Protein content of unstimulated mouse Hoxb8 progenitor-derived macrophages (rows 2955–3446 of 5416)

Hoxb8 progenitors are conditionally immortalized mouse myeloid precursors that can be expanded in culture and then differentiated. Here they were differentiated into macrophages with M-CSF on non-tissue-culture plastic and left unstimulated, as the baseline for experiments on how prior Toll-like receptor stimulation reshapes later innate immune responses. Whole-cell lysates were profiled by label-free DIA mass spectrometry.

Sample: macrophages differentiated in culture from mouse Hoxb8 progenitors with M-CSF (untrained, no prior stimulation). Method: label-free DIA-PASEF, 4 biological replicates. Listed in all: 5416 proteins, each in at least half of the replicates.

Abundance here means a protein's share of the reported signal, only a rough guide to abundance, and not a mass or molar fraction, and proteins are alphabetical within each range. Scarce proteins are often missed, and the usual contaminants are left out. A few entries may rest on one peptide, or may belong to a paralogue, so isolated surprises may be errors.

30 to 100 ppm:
gene	name
2610301B20Rik	
Abcb1a	ATP-dependent translocase ABCB1
Abcb7	Iron-sulfur clusters transporter ABCB7, mitochondrial
Abcf3	ATP-binding cassette sub-family F member 3
Abcg1	ATP-binding cassette sub-family G member 1
Abhd10	Palmitoyl-protein thioesterase ABHD10, mitochondrial
Abhd16a	Phosphatidylserine lipase ABHD16A
Acaca	Acetyl-CoA carboxylase 1
Acot1	Acyl-coenzyme A thioesterase 1
Acot11	Acyl-coenzyme A thioesterase 11
Acss1	Acetyl-coenzyme A synthetase 2-like, mitochondrial
Acy1	Aminoacylase-1
Adam8	Disintegrin and metalloproteinase domain-containing protein 8
Adap1	
Adcy7	Adenylate cyclase type 7
Adprs	ADP-ribosylhydrolase ARH3
Afg3l1	Mitochondrial inner membrane m-AAA protease component AFG3L1
Aftph	Aftiphilin
Agap3	Arf-GAP with GTPase, ANK repeat and PH domain-containing protein 3
Agl	
Aim2	Interferon-inducible protein AIM2
Ak4	Adenylate kinase 4, mitochondrial
Akap8	A-kinase anchor protein 8
Aldh16a1	Aldehyde dehydrogenase family 16 member A1
Aldoart2	
Alg2	Alpha-1,3/1,6-mannosyltransferase ALG2
Alkbh3	Alpha-ketoglutarate-dependent dioxygenase alkB homolog 3
Amfr	E3 ubiquitin-protein ligase AMFR
Ankle2	Ankyrin repeat and LEM domain-containing protein 2
Ankrd28	Serine/threonine-protein phosphatase 6 regulatory ankyrin repeat subunit A
Ankrd44	Serine/threonine-protein phosphatase 6 regulatory ankyrin repeat subunit B
Ano10	Anoctamin-10
Aqr	RNA helicase aquarius
Arf4	ADP-ribosylation factor 4
Arid1a	AT-rich interactive domain-containing protein 1A
Arl1	ADP-ribosylation factor-like protein 1
Arr3	Arrestin-C
Ascc3	Activating signal cointegrator 1 complex subunit 3
Ash2l	Set1/Ash2 histone methyltransferase complex subunit ASH2
Aspscr1	Tether containing UBX domain for GLUT4
Atf3	Cyclic AMP-dependent transcription factor ATF-3
Atg5	Autophagy protein 5
Atp5pf	ATP synthase peripheral stalk subunit F6, mitochondrial
Atp7a	Copper-transporting ATPase 1
Bmp2k	BMP-2-inducible protein kinase
Brd2	Bromodomain-containing protein 2
Brd4	Bromodomain-containing protein 4
Bst1	ADP-ribosyl cyclase/cyclic ADP-ribose hydrolase 2
Calcrl	Calcitonin gene-related peptide type 1 receptor
Cant1	Soluble calcium-activated nucleotidase 1
Casp9	Caspase-9
Cbfb	Core-binding factor subunit beta
Cbl	E3 ubiquitin-protein ligase CBL
Cc2d1a	Coiled-coil and C2 domain-containing protein 1A
Ccdc90b	Coiled-coil domain-containing protein 90B, mitochondrial
Cd82	CD82 antigen
Cdc40	Pre-mRNA-processing factor 17
Cdc42bpb	Serine/threonine-protein kinase MRCK beta
Cdk5rap3	CDK5 regulatory subunit-associated protein 3
Cebpz	CCAAT/enhancer-binding protein zeta
Cep170	Centrosomal protein of 170 kDa
Cep55	Centrosomal protein of 55 kDa
Cfap46	
Champ1	Chromosome alignment-maintaining phosphoprotein 1
Chd2	Chromodomain-helicase-DNA-binding protein 2
Chm	Rab proteins geranylgeranyltransferase component A 1
Ciao2a	Cytosolic iron-sulfur assembly component 2A
Ciao3	Cytosolic iron-sulfur assembly component 3
Clcn5	H(+)/Cl(-) exchange transporter 5
Clip2	CAP-Gly domain-containing linker protein 2
Cluh	Clustered mitochondria protein homolog
Cmc1	COX assembly mitochondrial protein homolog
Cmc2	COX assembly mitochondrial protein 2 homolog
Cnot3	CCR4-NOT transcription complex subunit 3
Cnrip1	CB1 cannabinoid receptor-interacting protein 1
Cntnap4	Contactin-associated protein-like 4
Coa7	Cytochrome c oxidase assembly factor 7
Cog7	Conserved oligomeric Golgi complex subunit 7
Cpsf3	Cleavage and polyadenylation specificity factor subunit 3
Creld1	Protein disulfide isomerase Creld1
Crnkl1	Crooked neck-like protein 1
Cstf1	Cleavage stimulation factor subunit 1
Cstf3	Cleavage stimulation factor subunit 3
Ctps1	CTP synthase 1
Cul2	Cullin-2
Cul4a	Cullin-4A
Cul4b	Cullin-4B
Cwf19l1	CWF19-like protein 1
Cyp4v2	Cytochrome P450 4V2
Dcaf7	DDB1- and CUL4-associated factor 7
Dctn5	Dynactin subunit 5
Dctn6	Dynactin subunit 6
Ddx19a	ATP-dependent RNA helicase DDX19A
Ddx24	ATP-dependent RNA helicase DDX24
Ddx47	Probable ATP-dependent RNA helicase DDX47
Ddx54	ATP-dependent RNA helicase DDX54
Ddx58	
Decr2	Peroxisomal 2,4-dienoyl-CoA reductase [(3E)-enoyl-CoA-producing]
Dhodh	Dihydroorotate dehydrogenase (quinone), mitochondrial
Dhx29	ATP-dependent RNA helicase DHX29
Dicer1	Endoribonuclease Dicer
Dido1	Death-inducer obliterator 1
Dis3l2	DIS3-like exonuclease 2
Dmac1	Distal membrane-arm assembly complex protein 1
Dmxl1	DmX-like protein 1
Dnaja3	DnaJ homolog subfamily A member 3, mitochondrial
Dnajc2	DnaJ homolog subfamily C member 2
Dnajc24	DnaJ homolog subfamily C member 24
Dr1	Protein Dr1
Dtymk	Thymidylate kinase
Echdc1	Ethylmalonyl-CoA decarboxylase
Eefsec	Selenocysteine-specific elongation factor
Eepd1	Endonuclease/exonuclease/phosphatase family domain-containing protein 1
Eif1b	Eukaryotic translation initiation factor 1b
Eif2b3	
Eif2s3y	Eukaryotic translation initiation factor 2 subunit 3, Y-linked
Eipr1	EARP and GARP complex-interacting protein 1
Elac2	Zinc phosphodiesterase ELAC protein 2
Elp3	Elongator complex protein 3
Emg1	Ribosomal RNA small subunit methyltransferase NEP1
Eml4	Echinoderm microtubule-associated protein-like 4
Ensa	Alpha-endosulfine
Ephx1	Epoxide hydrolase 1
Erbin	Erbin
Erlec1	Endoplasmic reticulum lectin 1
Exoc8	Exocyst complex component 8
Exog	Nuclease EXOG, mitochondrial
Exosc10	Exosome complex component 10
Exosc8	Exosome complex component RRP43
Ezh1	Histone-lysine N-methyltransferase EZH1
Fahd1	Oxaloacetate tautomerase FAHD1, mitochondrial
Fam241a	Uncharacterized protein FAM241A
Fam98a	Protein FAM98A
Fcgr1	High affinity immunoglobulin gamma Fc receptor I
Fdx1	Adrenodoxin, mitochondrial
Fdxr	NADPH:adrenodoxin oxidoreductase, mitochondrial
Fes	Tyrosine-protein kinase Fes/Fps
Fez2	Fasciculation and elongation protein zeta-2
Flvcr1	Choline/ethanolamine transporter FLVCR1
Fmr1	Fragile X messenger ribonucleoprotein 1
Frg1	Protein FRG1
Gabarapl1	Gamma-aminobutyric acid receptor-associated protein-like 1
Gbp7	Guanylate-binding protein 7
Gcat	2-amino-3-ketobutyrate coenzyme A ligase, mitochondrial
Gcc2	GRIP and coiled-coil domain-containing protein 2
Gdap2	Ganglioside-induced differentiation-associated protein 2
Gipc1	PDZ domain-containing protein GIPC1
Glipr1	Glioma pathogenesis-related protein 1
Glt8d1	Glycosyltransferase 8 domain-containing protein 1
Gmppa	Mannose-1-phosphate guanylyltransferase regulatory subunit alpha
Gmppb	Mannose-1-phosphate guanylyltransferase catalytic subunit beta
Gmpr	GMP reductase 1
Golm1	Golgi membrane protein 1
Gosr1	Golgi SNAP receptor complex member 1
Gpr137b	Integral membrane protein GPR137B
Gramd1b	Protein Aster-B
Gstt3	Glutathione S-transferase theta-3
Gtf3c4	General transcription factor 3C polypeptide 4
Gys1	Glycogen [starch] synthase, muscle
Hars2	Histidine--tRNA ligase, mitochondrial
Hdac2	Histone deacetylase 2
Hdgfl2	Hepatoma-derived growth factor-related protein 2
Hectd1	E3 ubiquitin-protein ligase HECTD1
Hectd3	E3 ubiquitin-protein ligase HECTD3
Herc4	Probable E3 ubiquitin-protein ligase HERC4
Hif1a	Hypoxia-inducible factor 1-alpha
Hscb	Iron-sulfur cluster co-chaperone protein HscB
Hspa14	Heat shock 70 kDa protein 14
Hspa1l	Heat shock 70 kDa protein 1-like
Huwe1	E3 ubiquitin-protein ligase HUWE1
Icam1	Intercellular adhesion molecule 1
Ifih1	Interferon-induced helicase C domain-containing protein 1
Ift22	Intraflagellar transport protein 22 homolog
Igbp1	Immunoglobulin-binding protein 1
Igtp	Immunity-related GTPase family M protein 3
Ikbkb	Inhibitor of nuclear factor kappa-B kinase subunit beta
Ikbke	Inhibitor of nuclear factor kappa-B kinase subunit epsilon
Ints14	Integrator complex subunit 14
Ints4	Integrator complex subunit 4
Ipo4	Importin-4
Ipo9	Importin-9
Iqgap2	Ras GTPase-activating-like protein IQGAP2
Irak4	Interleukin-1 receptor-associated kinase 4
Irf2bp2	Interferon regulatory factor 2-binding protein 2
Irgq	Immunity-related GTPase family Q protein
Isoc2b	Isochorismatase domain-containing protein 2B
Isy1	Pre-mRNA-splicing factor ISY1 homolog
Itfg1	T-cell immunomodulatory protein
Jmjd1c	Probable JmjC domain-containing histone demethylation protein 2C
Jund	Transcription factor JunD
Kif1b	Kinesin-like protein KIF1B
Kifbp	KIF-binding protein
Kpna6	Importin subunit alpha-7
Lacc1	Purine nucleoside phosphorylase LACC1
Las1l	Ribosomal biogenesis protein LAS1L
Lemd2	LEM domain-containing protein 2
Letmd1	LETM1 domain-containing protein 1
Lhpp	Phospholysine phosphohistidine inorganic pyrophosphate phosphatase
Lias	Lipoyl synthase, mitochondrial
Lnpk	Endoplasmic reticulum junction formation protein lunapark
Lpcat3	Lysophospholipid acyltransferase 5
Lpgat1	Acyl-CoA:lysophosphatidylglycerol acyltransferase 1
Lrmda	Leucine-rich melanocyte differentiation-associated protein
Lrp1b	Low-density lipoprotein receptor-related protein 1B
Lrrc20	Leucine-rich repeat-containing protein 20
Lsm1	U6 snRNA-associated Sm-like protein LSm1
Lsm12	Protein LSM12
Lsm8	U6 snRNA-associated Sm-like protein LSm8
Lyar	Cell growth-regulating nucleolar protein
Maf	Transcription factor Maf
Man2c1	Alpha-mannosidase 2C1
Map2k3	Dual specificity mitogen-activated protein kinase kinase 3
Mapk14	Mitogen-activated protein kinase 14
Med1	Mediator of RNA polymerase II transcription subunit 1
Mertk	Tyrosine-protein kinase Mer
Mgat5	Alpha-1,6-mannosylglycoprotein 6-beta-N-acetylglucosaminyltransferase A
Micall2	MICAL-like protein 2
Mid1ip1	Mid1-interacting protein 1
Mknk1	MAP kinase-interacting serine/threonine-protein kinase 1
Mnda	
Mob4	MOB-like protein phocein
Mogs	Mannosyl-oligosaccharide glucosidase
Mpc2	Mitochondrial pyruvate carrier 2
Mpdu1	Mannose-P-dolichol utilization defect 1 protein
Mpi	Mannose-6-phosphate isomerase
Mrpl13	Large ribosomal subunit protein uL13m
Mrpl14	Large ribosomal subunit protein uL14m
Mrpl16	Large ribosomal subunit protein uL16m
Mrpl19	Large ribosomal subunit protein bL19m
Mrpl32	Large ribosomal subunit protein bL32m
Mrpl35	Large ribosomal subunit protein bL35m
Mrpl47	Large ribosomal subunit protein uL29m
Mrpl53	Large ribosomal subunit protein mL53
Mrpl55	Large ribosomal subunit protein mL55
Mrpl9	Large ribosomal subunit protein bL9m
Mrps2	Small ribosomal subunit protein uS2m
Mrrf	Ribosome-recycling factor, mitochondrial
Msh6	DNA mismatch repair protein Msh6
Msrb2	Methionine-R-sulfoxide reductase B2, mitochondrial
Mta1	Metastasis-associated protein MTA1
Mthfd2	Bifunctional methylenetetrahydrofolate dehydrogenase/cyclohydrolase, mitochondrial
Mthfsl	
Mtif2	Translation initiation factor IF-2, mitochondrial
Mtmr3	Phosphatidylinositol-3,5-bisphosphate 3-phosphatase MTMR3
Myd88	Myeloid differentiation primary response protein MyD88
Naa25	N-alpha-acetyltransferase 25, NatB auxiliary subunit
Napb	Beta-soluble NSF attachment protein
Ncapg	
Ncbp1	Nuclear cap-binding protein subunit 1
Ncbp2	Nuclear cap-binding protein subunit 2
Ncbp3	Nuclear cap-binding protein subunit 3
Ndc80	Kinetochore protein NDC80 homolog
Ndrg3	Protein NDRG3
Ndufaf7	Protein arginine methyltransferase NDUFAF7, mitochondrial
Ndufs7	NADH dehydrogenase [ubiquinone] iron-sulfur protein 7, mitochondrial
Nelfb	Negative elongation factor B
Nemf	Ribosome quality control complex subunit NEMF
Nes	Nestin
Nfam1	NFAT activation molecule 1
Nfatc2	Nuclear factor of activated T-cells, cytoplasmic 2
Nfxl1	
Nipbl	Nipped-B-like protein
Nlrx1	NLR family member X1
Nmnat1	Nicotinamide/nicotinic acid mononucleotide adenylyltransferase 1
Nmral1	NmrA-like family domain-containing protein 1
Noc2l	Nucleolar complex protein 2 homolog
Nop14	Nucleolar protein 14
Nop16	Nucleolar protein 16
Notch2	Neurogenic locus notch homolog protein 2
Nr3c1	Glucocorticoid receptor
Nrap	Nebulin-related-anchoring protein
Nubpl	Iron-sulfur cluster transfer protein NUBPL
Nup107	Nuclear pore complex protein Nup107
Nup188	Nucleoporin NUP188
Nup205	
Odf2	Outer dense fiber protein 2
Ogfr	Opioid growth factor receptor
Oxa1l	Mitochondrial inner membrane protein OXA1L
Padi2	Protein-arginine deiminase type-2
Paip1	Polyadenylate-binding protein-interacting protein 1
Pak1ip1	p21-activated protein kinase-interacting protein 1
Papss1	Bifunctional 3'-phosphoadenosine 5'-phosphosulfate synthase 1
Parn	Poly(A)-specific ribonuclease PARN
Parp4	Protein mono-ADP-ribosyltransferase PARP4
Paxbp1	PAX3- and PAX7-binding protein 1
Pdcd11	Protein RRP5 homolog
Pdcd4	Programmed cell death protein 4
Pdpk1	3-phosphoinositide-dependent protein kinase 1
Pelo	Protein pelota homolog
Pelp1	Proline-, glutamic acid- and leucine-rich protein 1
Pex19	Peroxisomal biogenesis factor 19
Pf4	Platelet factor 4
Pfkfb4	6-phosphofructo-2-kinase/fructose-2,6-bisphosphatase 4
Pfkm	ATP-dependent 6-phosphofructokinase, muscle type
Phf3	
Phrf1	PHD and RING finger domain-containing protein 1
Pigt	GPI-anchor transamidase component PIGT
Pik3c2a	Phosphatidylinositol 4-phosphate 3-kinase C2 domain-containing subunit alpha
Pikfyve	1-phosphatidylinositol 3-phosphate 5-kinase
Pin1	Peptidyl-prolyl cis-trans isomerase NIMA-interacting 1
Pira2	
Pml	Protein PML
Polb	DNA polymerase beta
Pold1	DNA polymerase delta catalytic subunit
Poldip2	Polymerase delta-interacting protein 2
Pole3	DNA polymerase epsilon subunit 3
Polr2c	DNA-directed RNA polymerase II subunit RPB3
Polr2f	DNA-directed RNA polymerases I, II, and III subunit RPABC2
Polr2i	DNA-directed RNA polymerase II subunit RPB9
Polr2l	DNA-directed RNA polymerases I, II, and III subunit RPABC5
Polr2m	DNA-directed RNA polymerase II subunit GRINL1A
Pop1	
Ppil3	Peptidyl-prolyl cis-trans isomerase-like 3
Ppp1r42	Protein phosphatase 1 regulatory subunit 42
Ppp2r5e	Serine/threonine-protein phosphatase 2A 56 kDa regulatory subunit epsilon isoform
Ppp4r2	Serine/threonine-protein phosphatase 4 regulatory subunit 2
Ppp6r1	Serine/threonine-protein phosphatase 6 regulatory subunit 1
Prex1	Phosphatidylinositol 3,4,5-trisphosphate-dependent Rac exchanger 1 protein
Prkag1	5'-AMP-activated protein kinase subunit gamma-1
Prkx	cAMP-dependent protein kinase catalytic subunit PRKX
Prpf38a	Pre-mRNA-splicing factor 38A
Prps1l1	
Prps2	Ribose-phosphate pyrophosphokinase 2
Prxl2b	Prostamide/prostaglandin F synthase
Psmb10	Proteasome subunit beta type-10
Psmf1	Proteasome inhibitor PI31 subunit
Pstpip2	Proline-serine-threonine phosphatase-interacting protein 2
Ptpre	Receptor-type tyrosine-protein phosphatase epsilon
Pvr	
Pwp1	Periodic tryptophan protein 1 homolog
Rab2b	Ras-related protein Rab-2B
Rab33b	Ras-related protein Rab-33B
Rab9a	Ras-related protein Rab-9A
Rabggta	Geranylgeranyl transferase type-2 subunit alpha
Rabif	Guanine nucleotide exchange factor MSS4
Racgap1	Rac GTPase-activating protein 1
Rad1	Cell cycle checkpoint protein RAD1
Ranbp9	Ran-binding protein 9
Rars2	Probable arginine--tRNA ligase, mitochondrial
Raver1	Ribonucleoprotein PTB-binding 1
Rbm19	Probable RNA-binding protein 19
Rbm34	RNA-binding protein 34
Rbm5	RNA-binding protein 5
Rela	Transcription factor p65
Reps2	RalBP1-associated Eps domain-containing protein 2
Rer1	Protein RER1
Retreg2	Reticulophagy regulator 2
Rfc2	Replication factor C subunit 2
Rfc3	Replication factor C subunit 3
Rgs1	Regulator of G-protein signaling 1
Rgs14	Regulator of G-protein signaling 14
Rgs19	Regulator of G-protein signaling 19
Rhoc	Rho-related GTP-binding protein RhoC
Rhot2	Mitochondrial Rho GTPase 2
Rida	2-iminobutanoate/2-iminopropanoate deaminase
RO60	RNA-binding protein Ro60
Rpap3	RNA polymerase II-associated protein 3
Rprd2	Regulation of nuclear pre-mRNA domain-containing protein 2
Rps19bp1	Active regulator of SIRT1
Rptor	Regulatory-associated protein of mTOR
Rras	Ras-related protein R-Ras
Rreb1	Ras-responsive element-binding protein 1
Rrm1	Ribonucleoside-diphosphate reductase large subunit
Rrp12	RRP12-like protein
Rrp7a	Ribosomal RNA-processing protein 7 homolog A
Rrp9	U3 small nucleolar RNA-interacting protein 2
Runx1	Runt-related transcription factor 1
Samm50	Sorting and assembly machinery component 50 homolog
Sap30	Histone deacetylase complex subunit SAP30
Saraf	Store-operated calcium entry-associated regulatory factor
Scaf1	Splicing factor, arginine/serine-rich 19
Sccpdh	Saccharopine dehydrogenase-like oxidoreductase
Sdf2	Stromal cell-derived factor 2
Sdhc	Succinate dehydrogenase cytochrome b560 subunit, mitochondrial
Sec14l1	SEC14-like protein 1
Sec23a	Protein transport protein Sec23A
Selenbp1	Methanethiol oxidase
Septin10	Septin-10
Sfxn4	Sideroflexin-4
Sh3bp2	SH3 domain-binding protein 2
Shc1	SHC-transforming protein 1
Sipa1	Signal-induced proliferation-associated protein 1
Skiv2l	
Slc12a9	Solute carrier family 12 member 9
Slc15a4	Solute carrier family 15 member 4
Slc16a10	Monocarboxylate transporter 10
Slc16a3	Monocarboxylate transporter 4
Slmap	Sarcolemmal membrane-associated protein
Smad2	Mothers against decapentaplegic homolog 2
Smc1b	Structural maintenance of chromosomes protein 1B
Smcr8	Guanine nucleotide exchange protein SMCR8
Snapin	SNARE-associated protein Snapin
Snrpf	Small nuclear ribonucleoprotein F
Snx18	Sorting nexin-18
Snx29	Sorting nexin-29
Snx30	Sorting nexin-30
Sort1	Sortilin
Spag7	Sperm-associated antigen 7
Srgap1	SLIT-ROBO Rho GTPase-activating protein 1
Srpk2	SRSF protein kinase 2
Srxn1	Sulfiredoxin-1
Ss18	Protein SSXT
Ssna1	Microtubule nucleation factor SSNA1
Stambp	STAM-binding protein
Stat5b	Signal transducer and activator of transcription 5B
Stk3	Serine/threonine-protein kinase 3
Stt3b	Dolichyl-diphosphooligosaccharide--protein glycosyltransferase subunit STT3B
Stx16	Syntaxin-16
Stx2	Syntaxin-2
Sugp1	SURP and G-patch domain-containing protein 1
Sumf2	Inactive C-alpha-formylglycine-generating enzyme 2
Surf1	Surfeit locus protein 1
Synrg	Synergin gamma
Taf10	Transcription initiation factor TFIID subunit 10
Taf6l	TAF6-like RNA polymerase II p300/CBP-associated factor-associated factor 65 kDa subunit 6L
Tax1bp1	Tax1-binding protein 1 homolog
Tbcc	Tubulin-specific chaperone C
Tbk1	Serine/threonine-protein kinase TBK1
Tbl2	Transducin beta-like protein 2
Tbl3	Transducin beta-like protein 3
Tbrg4	FAST kinase domain-containing protein 4
Tdrd7	Tudor domain-containing protein 7
Tha1	
Themis2	Protein THEMIS2
Thoc7	THO complex subunit 7 homolog
Timm23	Mitochondrial import inner membrane translocase subunit Tim23
Timm8b	Mitochondrial import inner membrane translocase subunit Tim8 B
Tkfc	Triokinase/FMN cyclase
Tktl2	Transketolase-like protein 2
Tlr4	Toll-like receptor 4
Tmc5	Transmembrane channel-like protein 5
Tmem106a	Transmembrane protein 106A
Tmem165	Putative divalent cation/proton antiporter TMEM165
Tmem256	Transmembrane protein 256
Tmf1	TATA element modulatory factor
Tmsb10	Thymosin beta-10
Tmtc3	Protein O-mannosyl-transferase TMTC3
Tnfrsf4	Tumor necrosis factor receptor superfamily member 4
Tnip1	TNFAIP3-interacting protein 1
Tom1l2	TOM1-like protein 2
Tor1aip2	
Tra2a	Transformer-2 protein homolog alpha
Trappc11	Trafficking protein particle complex subunit 11
Trim21	E3 ubiquitin-protein ligase TRIM21
Trip4	Activating signal cointegrator 1
Trmt2a	tRNA (uracil-5-)-methyltransferase homolog A
Tut7	Terminal uridylyltransferase 7
Txlna	Alpha-taxilin
Txndc9	Thioredoxin domain-containing protein 9
Txnip	Thioredoxin-interacting protein
Uba5	Ubiquitin-like modifier-activating enzyme 5
Ubash3b	Ubiquitin-associated and SH3 domain-containing protein B
Ube2d3	Ubiquitin-conjugating enzyme E2 D3
Ube2g1	Ubiquitin-conjugating enzyme E2 G1
Uck1	Uridine-cytidine kinase 1
Uhrf2	E3 ubiquitin-protein ligase UHRF2
Unc13d	Protein unc-13 homolog D
Upf2	Regulator of nonsense transcripts 2
Uros	Uroporphyrinogen-III synthase
Usp17le	Ubiquitin carboxyl-terminal hydrolase 17-like protein E
Utp18	U3 small nucleolar RNA-associated protein 18 homolog
Utp3	Something about silencing protein 10
Utrn	
Vps26c	Vacuolar protein sorting-associated protein 26C
Vps33b	Vacuolar protein sorting-associated protein 33B
Vps35l	VPS35 endosomal protein-sorting factor-like
Vps37b	Vacuolar protein sorting-associated protein 37B
Vps51	Vacuolar protein sorting-associated protein 51 homolog
Vps52	Vacuolar protein sorting-associated protein 52 homolog
Wapl	Wings apart-like protein homolog
Washc3	WASH complex subunit 3
Washc4	WASH complex subunit 4
Wdr33	pre-mRNA 3' end processing protein WDR33
Wdr36	
Wdr37	WD repeat-containing protein 37
Wdr41	WD repeat-containing protein 41
Wdr44	WD repeat-containing protein 44
Wdr61	
Wdr62	WD repeat-containing protein 62
Wdr82	WD repeat-containing protein 82
Wfdc17	
Xaf1	XIAP-associated factor 1
Xpo7	Exportin-7
Xrn1	5'-3' exoribonuclease 1
Ylpm1	YLP motif-containing protein 1
Ythdf1	YTH domain-containing family protein 1
Yy1	Transcriptional repressor protein YY1
Zdhhc13	Palmitoyltransferase ZDHHC13
Zfand6	AN1-type zinc finger protein 6
Znf830	Zinc finger protein 830
Znfx1	NFX1-type zinc finger-containing protein 1
Zwint	Outer kinetochore KNL1 complex subunit ZWINT